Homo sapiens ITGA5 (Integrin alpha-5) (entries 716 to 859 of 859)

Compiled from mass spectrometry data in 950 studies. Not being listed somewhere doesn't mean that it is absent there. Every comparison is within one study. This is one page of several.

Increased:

- enlarged cells vs contact-inhibited cells, both in palbociclib for 6 days, in human RPE1 cells arrested in G1 with palbociclib: 1.3x (n=3)
- CTCF degradation by IAA (48 h) vs untreated, in human SEM B-cell acute lymphoblastic leukemia cells carrying an auxin-inducible degron on CTCF: 1.5x (n=3)
- differentiated vs undifferentiated, wild type, in human SH-SY5Y neuroblastoma cells: quantified only in Diff WT (n=3)
- 10-fold excess cysteine vs complete medium (24 h), in human SKBR3 cells: quantified only in excess cys (n=3)
- 2 days after wounding vs 1 day after wounding, in full-thickness skin biopsies from leg wounds of healthy older adults: 1.3x (n=14)
- 500 nM decitabine vs untreated, in human SKOV3-IP1 ovarian cancer cells: 2.2x (n=3)
- leiomyosarcoma vs undifferentiated pleomorphic sarcoma, in formalin-fixed paraffin-embedded soft tissue sarcoma tumours from patients: 2.2x (n=10)
- 4 days vs 0 min of differentiation, in human pluripotent stem cells differentiating into cerebral organoids: 1.9x (n=4)
- DOT1L inhibitor plus EZH2 inhibitor vs DMSO, in human SU-DHL-6 diffuse large B cell lymphoma cells: 1.6x (n=4)
- hypoxia vs normoxia, both at pH 7.4, in human SW1222 colorectal cancer cells: 3.3x (n=3)
- hypoxia vs normoxia, both at pH 6.4, in human SW1222 colorectal cancer cells: 5x (n=3)
- acidic pH 6.4 vs pH 7.4, both in hypoxia, in human SW1222 colorectal cancer cells: 1.8x (n=3)
- PMA (24 h) vs untreated, in human wild-type THP-1 cells: 1.9x (n=4)
- TNF plus cycloheximide (4 h) vs before treatment, in culture supernatant of human THP-1 cells: 9.4x (n=4)
- TNF plus cycloheximide (24 h) vs before treatment, in culture supernatant of human THP-1 cells: 18x (n=4)
- 2% DMSO vs N2B27 medium without DMSO, in human naive pluripotent stem cells differentiated in 2D culture toward trophectoderm: 1.7x
- CPSF6 knockdown vs non-silencing control, both at 39 °C, in human U-2 OS osteosarcoma cells: 1.6x (n=4)
- 1 mM glyoxal (48 h) vs untreated, in primary human umbilical vein endothelial cells (HUVEC): 1.6x (n=4)

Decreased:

- term vs second trimester gestation, in extracellular vesicles isolated from human amniotic fluid: 2.9x (n=6)
- COVID-19 patients vs healthy controls, in high-abundance-protein-depleted serum from adult humans: 1.3x (n=7)
- prototypic OROV BeAn infection vs mock, in brain organoids derived from human induced pluripotent stem cells: 2.1x (n=3)
- BT-549 triple-negative breast cancer cells vs non-tumorigenic MCF-10A cells, in human BT-549 breast cancer cells vs human MCF-10A breast epithelial cells: 2.5x (n=9)
- colorectal cancer tumor vs adjacent normal tissue, in colon tissue from colorectal cancer patients: 1.7x (n=45)
- wild-type anastellin (30 µM, 24 h) vs untreated, in conditioned basal media from primary human coronary artery smooth muscle cells: 3.6x (n=3)
- L37AY40A mutant anastellin (30 µM, 24 h) vs untreated, in conditioned basal media from primary human coronary artery smooth muscle cells: 2x (n=3)
- cortical organoids (IDMA medium) vs undifferentiated iPSCs, in 10-week cortical organoids differentiated from human induced pluripotent stem cells vs human induced pluripotent stem cells (UCLiOO017-A-1 line): quantified only in iPSC (n=3)
- cortical organoids (BrainPhys medium) vs undifferentiated iPSCs, in 10-week cortical organoids differentiated from human induced pluripotent stem cells vs human induced pluripotent stem cells (UCLiOO017-A-1 line): 2.6x (n=3)
- 14 days of differentiation (PBS) vs undifferentiated, in human neural stem cells differentiated in culture for 14 days vs human neural stem cells in culture: 3x (n=3)
- rosiglitazone vs solvent control, in adipocytes differentiated in culture from stromal vascular fraction cells of human subcutaneous adipose tissue: 1.6x (n=7)
- 5 µM clomiphene citrate (24 h) vs untreated, in secretome of human fallopian tube secretory epithelial cells expanded in culture from tubal tissue: 1.9x (n=3)
- FLAG-UPF3A overexpression vs wild type, in human HEK293 cells: quantified only in wild type (n=4)
- hypoxia (1% O2, 1 week) vs normoxia (21% O2), in human HEK293 wild-type cells: 1.5x (n=3)
- HNF4A SUMO consensus motif mutant (K365R, D367A) vs wild type, at day 9, in hepatic progenitor cells (day 9 of differentiation) derived from human embryonic stem cells: 1.7x (n=4)
- HNF4A DNA-binding domain deletion vs wild type, at day 16, in immature hepatocytes (day 16 of differentiation) derived from human embryonic stem cells: 2.2x (n=4)
- venetoclax-azacitidine resistant subline vs parental, in human HL-60 acute myeloid leukemia cells: 1.8x (n=4)
- ionizing radiation-induced senescence vs proliferating cells, in human hTERT RPE-1 retinal pigment epithelial cells: 2.1x (n=4)
- day 7 of neuronal induction vs undifferentiated iPSCs, in human iPSC-derived cells carrying doxycycline-inducible NGN2, cultured feeder-free: 2.2x (n=3)
- day 14 of neuronal induction vs undifferentiated iPSCs, in human iPSC-derived cells carrying doxycycline-inducible NGN2, cultured feeder-free: 1.9x (n=3)
- iPSC 201B7 vs parental dermal fibroblasts, in human induced pluripotent stem cells 201B7 vs human dermal fibroblasts HDF1388 in culture: 8.7x (n=3)
- day 60 vs day 5 of maturation, cTnC D65A mutant, in human iPSC-derived cardiomyocytes: 2x (n=3)
- day 3 of neuronal differentiation vs undifferentiated iPSCs, in human KOLF2.1J iPSCs differentiated into neurons in culture: 1.6x (n=5)
- day 7 of neuronal differentiation vs undifferentiated iPSCs, in human KOLF2.1J iPSCs differentiated into neurons in culture: 2.3x (n=5)
- day 10 of neuronal differentiation vs undifferentiated iPSCs, in human KOLF2.1J iPSCs differentiated into neurons in culture: 3.5x (n=5)
- day 14 of neuronal differentiation vs undifferentiated iPSCs, in human KOLF2.1J iPSCs differentiated into neurons in culture: 16x (n=5)
- day 21 of neuronal differentiation vs undifferentiated iPSCs, in human KOLF2.1J iPSCs differentiated into neurons in culture: 6x (n=5)
- pitavastatin plus GGPP vs pitavastatin alone, in BRAF-inhibitor resistant cells, in human K029A melanoma cells: 1.7x (n=3)
- differentiation day 2 (48 h) vs proliferating myoblasts (day -1), in immortalized human KM155C25 skeletal muscle satellite cells: 1.6x (n=3)
- differentiation day 3 (72 h) vs proliferating myoblasts (day -1), in immortalized human KM155C25 skeletal muscle satellite cells: 1.7x (n=3)
- differentiation day 4 (96 h) vs proliferating myoblasts (day -1), in immortalized human KM155C25 skeletal muscle satellite cells: 1.6x (n=3)
- hepatocellular carcinoma vs intrahepatic cholangiocarcinoma on normal liver, in fresh-frozen tumour tissue from patients with liver or bile duct cancers: 3.7x (n=6)
- Plasmax vs DMEM culture medium, in human MDA-MB-231BR breast cancer cells: 2.7x (n=3)
- interferon gamma (M1 polarisation) vs M-CSF-only control, in surface proteins of human monocyte-derived macrophages differentiated in culture from CD14+ blood monocytes: 2.9x (n=2)
- M2c (M-CSF, then IL-10) vs M1 (GM-CSF, then LPS and IFN-γ), in primary human monocyte-derived macrophages differentiated in vitro from blood CD14+ monocytes: 2x (n=4)
- baicalein vs control, both stimulated with TGF-β1, in human MRC-5 lung fibroblast cells: 1.9x (n=3)
- differentiation medium vs proliferation medium, in immortalized human skeletal muscle cells (7304.1 line) in differentiation medium vs immortalized human skeletal muscle cells (7304.1 line) in proliferation medium: 1.5x (n=3)
- day 10 vs day 1 of differentiation, without IGF1, in primary human myotubes differentiated in culture from skeletal muscle myoblasts in serum-free medium: 1.5x (n=4)
- crenolanib vs PDGFB, in conditioned medium of human pancreatic stellate cells: 2.3x (n=3)
- STAU1 knockdown vs control, in human RD embryonal rhabdomyosarcoma cells: 1.6x (n=3)
- KSFM vs MEM culture medium in RWPE-1 cells, in human RWPE-1 benign prostate epithelial cells: 2.7x (n=3)
- 10 µM TBBPS vs DMSO (4 days), in in vitro differentiated human SGBS adipocytes: 1.6x (n=4)
- 10 µM TCBPS vs DMSO (4 days), in in vitro differentiated human SGBS adipocytes: 1.5x (n=4)
- synovial sarcoma vs undifferentiated pleomorphic sarcoma, in formalin-fixed paraffin-embedded soft tissue sarcoma tumours from patients: 1.6x (n=8)
- periprosthetic joint infection vs non-infectious arthroplasty failure, in sonicate fluid from arthroplasty components removed at revision surgery from people: 4.6x (n=24)
- reconditioning with whole blood vs decellularized, in tissue-engineered human veins: 1.6x (n=15)

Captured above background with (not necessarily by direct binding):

- CD9-TurboID vs cytosolic TurboID, 30 min biotin, in streptavidin pull-downs of biotinylated proteins from CD9-knockout human A549 lung epithelial cells: quantified only in CD9 uninfected 30 min (n=3)
- CD9-TurboID vs cytosolic TurboID, 60 min biotin, in streptavidin pull-downs of biotinylated proteins from CD9-knockout human A549 lung epithelial cells: quantified only in CD9 uninfected 60 min (n=3)
- CD9-TurboID vs cytosolic TurboID, 240 min biotin, in streptavidin pull-downs of biotinylated proteins from CD9-knockout human A549 lung epithelial cells: quantified only in CD9 uninfected 240 min (n=3)
- extracellular vesicles vs conditioned medium, in extracellular vesicles from primary human adipose-derived stem/stromal cells cultured in serum-free medium vs conditioned medium of primary human adipose-derived stem/stromal cells cultured in serum-free medium: quantified only in ASC vesicles (n=3)
- TMEM192-HA Lyso-IP of wild type cells vs cells without HA tag, in anti-HA Lyso-IP from human ARPE19 cells: 3.1x (n=4)
- biotin-labelled surface pull-down vs no-biotin control, in surface-biotinylated proteins from immortalized human astrocyte cell line: quantified only in Astro biotin (n=3)
- anti-PD-L1 proximity biotinylation pull-down vs IgG1 isotype control, in streptavidin pull-downs of surface proximity-biotinylated proteins from human BLM melanoma cells: 3.6x (n=3)
- furan-biotin BF with NBS oxidation vs DMSO only, in avidin pull-downs from cultured human epithelial cells surface-labelled on ice: quantified only in BF + NBS (n=3)
- extracellular vesicles vs conditioned medium, in extracellular vesicles from primary human dermal fibroblasts cultured in serum-free medium vs conditioned medium of primary human dermal fibroblasts cultured in serum-free medium: quantified only in DF vesicles (n=3)
- mEGFP-STXBP5 VAMP-like domain pull-down vs mEGFP alone, in GFP-nanobody pull-downs from human endothelial cells expressing mEGFP-tagged proteins: 2.6x (n=3)
- EZH1 pull-down vs IgG control, cycling cells, in anti-EZH1 pull-downs from human fibroblasts vs anti-IgG pull-downs from human fibroblasts: quantified only in Cycling EZH1 (n=3)
- EZH1 pull-down vs IgG control, quiescent cells, in anti-EZH1 pull-downs from human fibroblasts vs anti-IgG pull-downs from human fibroblasts: 2.6x (n=3)
- V5-MOSPD2 pull-down vs untagged control pull-down, in anti-V5 nanobody pull-downs from Toxoplasma gondii ME49-infected human foreskin fibroblasts: quantified only in V5-MOSPD2 bait (n=2)
- TurboID-CFTR WT pull-down vs non-transfected cells, in streptavidin pull-downs of biotinylated proteins from human HEK293 cells: quantified only in TurboID-CFTR WT (n=4)
- TurboID-TMEM192 vs cytosolic TurboID-NES, both after starvation and replenishment, in streptavidin pull-downs of biotinylated proteins from human Flp-In T-REx 293 cells expressing TurboID fusions: quantified only in TMEM192 replenished (n=3)
- biotinylated glycoproteins vs non-biotinylated background, parental cells, in cell surface of human 293T cells: 880x (n=4)
- biotinylated glycoproteins vs non-biotinylated background, TECPR2 mutant cells, in cell surface of human 293T cells: 2600x (n=4)
- galectin-9 IP vs isotype IgG IP, in anti-galectin-9 immunoprecipitates from human monocyte-derived dendritic cells vs anti-IgG isotype control immunoprecipitates from human monocyte-derived dendritic cells: quantified only in Gal9 IP (n=3)
- TYK2-TurboID vs TurboID-GFP-NES, no IFN-α2, in streptavidin pull-downs of biotinylated proteins from human MRC-5/hTERT lung fibroblasts expressing TurboID fusions: quantified only in TYK2 0 min (n=3)
- TYK2-TurboID vs TurboID-GFP-NES, both with IFN-α2 for 20 min, in streptavidin pull-downs of biotinylated proteins from human MRC-5/hTERT lung fibroblasts expressing TurboID fusions: quantified only in TYK2 20 min (n=3)
- TYK2-TurboID vs TurboID-GFP-NES, both with IFN-α2 for 120 min, in streptavidin pull-downs of biotinylated proteins from human MRC-5/hTERT lung fibroblasts expressing TurboID fusions: quantified only in TYK2 120 min (n=3)
- biotin-labelled surface pull-down vs no-biotin control, in surface-biotinylated proteins from human NCH82 glioblastoma cells: quantified only in NCH82 biotin (n=3)
- endocytosed biotinylated capture vs control capture, hypoxia, in streptavidin pull-downs from patient-derived glioblastoma culture U3047MG: 3.3x (n=3)
- surface biotinylation pull-down vs non-biotinylated control, in KMT2A-rearranged B-cell precursor acute lymphoblastic leukemia patient-derived xenograft cells isolated from spleens of NSG mice: quantified only in Biotinylated (n=11)
- surface-biotinylated capture vs control capture, hypoxia, in streptavidin pull-downs from human U87MG glioma cells: 230x (n=3)
- endocytosed biotinylated capture vs control capture, hypoxia, in streptavidin pull-downs from human U87MG glioma cells: 180x (n=3)

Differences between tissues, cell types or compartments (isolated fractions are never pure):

- adipocyte-fraction EVs vs stromal vascular fraction EVs, in Homo sapiens extracellular vesicles: 2.2x lower (n=11)
- primary adipocytes vs stromal vascular fraction, in Homo sapiens: 4.1x lower (n=7)
- density fraction 7 (mitochondria-enriched EVs) vs fraction 4 (endo-lysosomal-enriched EVs), in extracellular vesicles isolated by density gradient from postmortem brain tissue of individuals with Alzheimer's disease: 1.7x lower (n=8)
- density fraction 8 vs fraction 1, in extracellular vesicles isolated by density gradient from postmortem brain tissue of individuals with Alzheimer's disease: 2.2x lower (n=5)
- cancer-associated fibroblasts vs cancer cell lines, in Homo sapiens: 21x higher (n=3)
- P1 subpopulation vs unfractionated bulk sEVs, in Homo sapiens cardiac progenitor cells extracellular vesicles: 1.8x higher (n=4)
- P2 subpopulation vs unfractionated bulk sEVs, in Homo sapiens cardiac progenitor cells extracellular vesicles: 2.1x higher (n=4)
- P3 vs P2 subpopulation, in small extracellular vesicles from human cardiac progenitor cell cultures, SEC-separated: 2x lower (n=4)
- membrane/organelle fraction vs cytosol, resting cells, in Homo sapiens CD4+ T cells: 2.4x higher (n=3)
- isolated cerebral vessels vs bulk cortical tissue, in cortical brain tissue of healthy adult humans: 20x higher (n=4)
- cultured fibroblasts vs cultured keratinocytes, in Homo sapiens: 4.3x higher (n=5)
- non-vesicular fraction vs small EVs, in conditioned medium of human DiFi colorectal cancer cells grown in a 3D hollow-fiber bioreactor: quantified only in Small EVs (n=4)
- embryonic stem cells vs foreskin fibroblasts, in Homo sapiens: quantified only in Fibroblasts (n=3)
- fibroblasts vs embryonic stem cells, in Homo sapiens: 4.1x higher (n=3)
- fibroblastic foci vs IPF alveoli, in laser-capture microdissected formalin-fixed lung tissue from humans: 7.4x higher (n=12)
- fibroblasts vs iPSCs, in Homo sapiens: 5.4x higher (n=3)
- foreskin fibroblasts vs H9 embryonic stem cells, in Homo sapiens: 2.5x higher (n=3)
- foreskin fibroblasts vs HS980 embryonic stem cells, in Homo sapiens: 3.1x higher (n=3)
- nuclear vs cytoplasmic fraction, mock-infected, in Homo sapiens foreskin fibroblasts: 4.3x lower (n=3)
- plasma membrane vs crude membrane in HBMEC/ciB cells, in Homo sapiens HBMEC/ciB cells: 1.7x higher (n=3)
- plasma membrane vs crude membrane in hCMEC/D3 cells, in Homo sapiens hCMEC/D3 cells: 1.9x higher (n=3)
- immortalized HCMEC/D3 cells vs primary HBMVEC, in Homo sapiens: 2.7x lower (n=3)
- HCT116 vs HCT15 cells, both with BSA vehicle, in Homo sapiens: 2.6x higher (n=6)
- hepatic stellate cells vs hepatocytes, in Homo sapiens: 12x higher (n=3)
- Huh-7 Lunet hepatoma cells vs HEK293 cells, in Homo sapiens: quantified only in Huh-7 Lunet (n=4)
- HUVECs vs iPSCs, in Homo sapiens: 45x higher (n=3)
- 30,000 g pellet vs 10,000 g pellet, in extracellular vesicles from conditioned medium of human Jurkat cells: 2.3x higher (n=3)
- 100,000 g pellet vs 10,000 g pellet, in extracellular vesicles from conditioned medium of human Jurkat cells: 3.4x higher (n=3)
- liver sinusoidal endothelial cells vs hepatocytes, in Homo sapiens: 14x higher (n=3)
- MoVes vs small EVs, in extracellular vesicles from human MDA-MB-231 breast cancer cells: 1.5x higher (n=3)
- monocytes vs CD8+ T cells, in Homo sapiens: quantified only in Monocytes (n=4)
- extracellular vesicle fraction vs soluble factor fraction, in serum-free conditioned medium of human MRC5 lung fibroblasts: 4.2x higher (n=5)
- nucleus vs whole cell input, in human neural stem cells: 1.6x higher (n=4)
- nucleus vs cytosol, in human neural stem cells: 2.2x higher (n=4)
- islets vs exocrine tissue, non-pregnant, in Homo sapiens: 1.5x lower (n=6)
- stroma vs tumor epithelium, in Homo sapiens: 6.5x higher (n=15)
- RS4;11 B-ALL cells vs EBV B lymphoblastoid cells, in Homo sapiens cell surface: 43x higher (n=3)
- SCC-25 cells vs HSC-6 cells, in Homo sapiens: 8.8x higher (n=3)
- skull vs pelvis, in Homo sapiens: 1.9x higher (n=15)
- small extracellular vesicles vs cell lysate, in human SW620 colorectal cancer cells: quantified only in SW620 sEV (n=3)
- large extracellular vesicles vs cell lysate, in human SW620 colorectal cancer cells: quantified only in SW620 lEV (n=3)
- small membrane-bound remnants vs cell lysate, in human SW620 colorectal cancer cells: quantified only in SW620 sMB-R (n=3)
- extracellular vesicles vs whole cell lysate, in Homo sapiens trophectoderm stem cells: 19x higher (n=6)
- whole adipose tissue vs stromal vascular fraction, in Homo sapiens: 1.7x lower (n=7)

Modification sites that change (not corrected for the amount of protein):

- S1047 phosphorylation (P08648): 10% serum (10 min) vs untreated, in human cardiac myocytes (HCM) in culture: 4x higher (n=4)
- S123 phosphorylation (P08648): 2 µM rosiglitazone vs solvent control, in differentiated human SGBS adipocytes at day 12: quantified only in solvent (n=4)
- S123 phosphorylation (P08648): differentiated adipocytes (solvent) vs preadipocytes, in differentiated human SGBS adipocytes at day 12 vs human SGBS preadipocytes: 2.3x higher (n=4)
- S127 phosphorylation (P08648): monkeypox virus infection (24 h) vs mock, in human foreskin fibroblast HFF-1 cells: 1.9x lower (n=5)
- S127 phosphorylation (P08648): PIM3 overexpression vs control, in human liver cancer cells: 3.6x lower (n=3)
- S127 phosphorylation (P08648): M2a (M-CSF, then IL-4 and IL-13) vs M1 (GM-CSF, then LPS and IFN-γ), in primary human monocyte-derived macrophages differentiated in vitro from blood CD14+ monocytes: 7.7x lower (n=4)
- S127 phosphorylation (P08648): DYRK1A(WT)-SFB overexpression vs parental, in human RPE-1 retinal pigment epithelial cells: 1.6x higher (n=4)
- S127 phosphorylation (P08648): 10 µM L41 (72 h) vs untreated, in human U251 glioblastoma cells: 5.4x lower (n=4)
- S127 phosphorylation (P08648): 10 µM ALGERNON (72 h) vs untreated, in human U251 glioblastoma cells: 1.5x lower (n=4)
- T1046 phosphorylation (P08648): 10% serum (10 min) vs untreated, in human cardiac myocytes (HCM) in culture: 26x lower (n=4)